== Rattus norvegicus Ssr4, Translocon-associated protein subunit delta [Q07984] ==

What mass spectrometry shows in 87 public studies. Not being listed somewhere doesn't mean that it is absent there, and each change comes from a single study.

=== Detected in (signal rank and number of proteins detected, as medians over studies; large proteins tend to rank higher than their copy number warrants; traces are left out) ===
prostate: rank 170 of 3900 (1 study)
submandibular gland: rank 200 of 4700 (1 study)
bone marrow mesenchymal stromal cells: rank 340 of 7300 (1 study)
atrial cardiomyocytes: rank 490 of 4400 (1 study)
primary hepatocytes: rank 350 of 2200 (1 study)
skeletal muscle: rank 540 of 3400 (1 study)
INS-1E cells: rank 800 of 6300 (2 studies, 320 to 1300)
RCS cells: rank 590 of 3400 (1 study)
periodontal ligament: rank 260 of 600 (1 study)
cardiac fibroblasts: rank 550 of 2800 (1 study)
cultured neuronal cells: rank 840 of 6300 (1 study)
lung: rank 780 of 5100 (3 studies, 670 to 1200)
PC12 cells: rank 680 of 3600 (1 study)
liver: rank 690 of 3300 (13 studies, middle half 400 to 810)
INS-1 832/13 cells: rank 690 of 3200 (1 study)
glomerulus: rank 1000 of 6200 (1 study)
Sertoli cells: rank 870 of 4400 (1 study)
kidney tubules: rank 1000 of 5900 (1 study)
NR8383 cells: rank 830 of 3700 (2 studies, 580 to 1100)
thymus: rank 920 of 3800 (1 study)
cardiomyocytes: rank 880 of 3500 (4 studies, 640 to 1200)
biotube graft: rank 600 of 1600 (1 study)
astrocytes: rank 910 of 3700 (1 study)
C6 cells: rank 510 of 1100 (2 studies, 500 to 520)
cerebral cortex: rank 1000 of 3900 (1 study)
NR8383 macrophages: rank 630 of 1300 (1 study)
trigeminal ganglion: rank 1200 of 4800 (1 study)
INS-1 cells: rank 1200 of 5000 (1 study)
blood: rank 690 of 1400 (1 study)
spermatids: rank 1300 of 4200 (1 study)
colon: rank 850 of 1800 (1 study)
kidney: rank 1300 of 4000 (6 studies, 580 to 1700)
heart ventricle: rank 990 of 2100 (1 study)
testis: rank 1200 of 3000 (4 studies, 1000 to 1700)
hippocampus: rank 2000 of 8000 (3 studies, 1500 to 4300)
cardiomyocyte-neuron co-culture: rank 1100 of 2500 (1 study)
ovary: rank 1100 of 2400 (1 study)
spermatocytes: rank 1500 of 4300 (1 study)
spinal cord: rank 1800 of 5500 (4 studies, 980 to 2600)
cortical neurons: rank 1400 of 3300 (2 studies, 1200 to 1600)
primitive heart tube: rank 2100 of 7100 (1 study)
R28 cells: rank 1600 of 4200 (1 study)
heart left ventricle: rank 1500 of 3300 (3 studies, 1300 to 1800)
heart primordium: rank 2200 of 7200 (1 study)
frontal cortex: rank 1900 of 4800 (1 study)
nucleus accumbens: rank 2200 of 5900 (2 studies, 1500 to 2800)
cochlea: rank 1300 of 2000 (1 study)
spleen: rank 1600 of 2600 (1 study)
brain: rank 1800 of 3300 (7 studies, 1100 to 2200)
left atrium: rank 2400 of 5600 (1 study)
right atrium: rank 2500 of 5700 (1 study)
heart: rank 2300 of 4500 (6 studies, 1200 to 2700)
neocortex: rank 2100 of 3300 (1 study)
medial amygdala: rank 2500 of 4500 (1 study)
right ventricle: rank 2800 of 5300 (1 study)
neurointermediate lobe of pituitary: rank 3300 of 7400 (2 studies, 2700 to 3900)
cerebellum molecular layer: rank 3000 of 5100 (1 study)
left ventricle: rank 3200 of 5400 (1 study)

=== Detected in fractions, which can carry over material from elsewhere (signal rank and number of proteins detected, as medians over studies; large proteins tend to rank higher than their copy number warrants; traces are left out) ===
INS-1E cells, membranes: rank 110 of 9300 (1 study)
liver, microsomes: rank 390 of 5400 (1 study)
INS-1E cells, nucleus: rank 600 of 9300 (1 study)
L6 myoblasts, membranes: rank 1200 of 6200 (1 study)

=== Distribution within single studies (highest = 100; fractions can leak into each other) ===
liver 100, lung 42, skeletal muscle 25, spleen 22, down to heart 12
skeletal muscle 100, kidney 72, lung 65, testis 49
fractions of INS-1E cells: membranes 100, whole 36, nucleus 32, cytoplasm 1

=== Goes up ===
angiotumoroids of primary rat breast tumor cells co-cultured with adipose-derived microvascular fragments in low-attachment culture vs spheroids of primary rat breast tumor cells grown in low-attachment culture | angiotumoroid (tumor cells plus microvascular fragments) vs tumor cell spheroid | 1.7× (n=4)
hearts of young Sprague-Dawley rats, males and females pooled | doxorubicin vs saline | 1.5× (n=6)
liver of adult female Wistar rats | pregnancy (day 18 of gestation) vs non-pregnant | 1.7× (n=7)
spinal cord of adult Sprague-Dawley rats | cryoapplication spinal cord injury site vs intact (15 h) | 1.7× (n=2)

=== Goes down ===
membrane-enriched fraction of rat L6 myoblast cell line differentiated into myotubes | 7-day myotubes vs undifferentiated myoblasts | 1.9× (n=3)
liver of male Sprague-Dawley rats | pork protein diet vs casein diet | 1.9× (n=10)

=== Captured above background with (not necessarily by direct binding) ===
streptavidin pull-downs of pacSph-labelled sphingolipid-protein complexes from Sgpl1-knockout rat Ins1E cells | UV crosslinking vs no UV, after pacSph labelling | 4.6× (n=4, technical repeats)
RFP-Trap pull-downs from neonatal rat ventricular myocytes | PDE2A2-mCherry pull-down vs mCherry alone | 2.1× (n=3)

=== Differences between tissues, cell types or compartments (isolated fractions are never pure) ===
Rattus norvegicus | brain vs liver | 3.4× lower (n=3)
Rattus norvegicus | cardiac fibroblasts vs cardiomyocytes | 1.6× higher (n=3)
Rattus norvegicus INS-1E cells | cytoplasm vs total lysate | 110× lower (n=3)
Rattus norvegicus INS-1E cells | membrane fraction vs total lysate | 2.2× higher (n=3)
Rattus norvegicus | kidney vs liver | 2.9× lower (n=3)
heart tissue of rats | left atrium vs left ventricle | 2.3× higher (n=3)
Rattus norvegicus | liver vs brain | 6.3× higher (n=8, technical repeats)
Rattus norvegicus | skeletal muscle vs liver, both fresh frozen | 6.5× lower (n=4)
Rattus norvegicus | leg muscle vs kidney | 1.5× higher (n=4)
Rattus norvegicus | testis vs liver, both fresh frozen | 7.2× lower (n=4)
Rattus norvegicus | testis vs liver | 2.2× lower (n=3)